Arabidopsis thaliana JMJ27 – Lysine-specific demethylase JMJ27

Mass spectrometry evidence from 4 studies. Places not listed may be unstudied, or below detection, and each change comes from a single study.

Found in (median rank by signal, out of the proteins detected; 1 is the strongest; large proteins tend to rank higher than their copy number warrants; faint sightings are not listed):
- embryo | no. 890 of 1900 (1 study)

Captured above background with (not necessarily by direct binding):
- streptavidin pull-downs from 10-day-old Arabidopsis thaliana seedlings | ACINUS-TurboID vs TurboID-YFP control | quantified only in ACINUS-TurboID (n=3)
- biotin-labelled streptavidin pull-downs from transgenic Arabidopsis thaliana seedlings expressing nuclear TurboID-YFP | histone H2B-TurboID pull-down vs nuclear TurboID-YFP control | 3× (n=3)
- GFP-trap pull-downs from nuclei of Arabidopsis thaliana shoot tissue | AP1 pull-down vs YFP alone | 2.5× (n=3)